Drosophila melanogaster mbl (Muscleblind, isoform H) [A0A0B4KFA2]

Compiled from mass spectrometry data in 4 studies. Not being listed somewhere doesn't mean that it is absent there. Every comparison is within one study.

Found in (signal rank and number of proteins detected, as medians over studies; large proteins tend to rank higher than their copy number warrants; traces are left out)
- larva  rank 840 of 5000 (1 study)
- prepupa  rank 1000 of 6900 (1 study)
- head  rank 3400 of 5300 (1 study)
- testis  rank 3800 of 5700 (1 study)

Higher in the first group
- salm knockdown vs wild type, in indirect flight muscles of adult Drosophila melanogaster: 4.4-fold (n=2)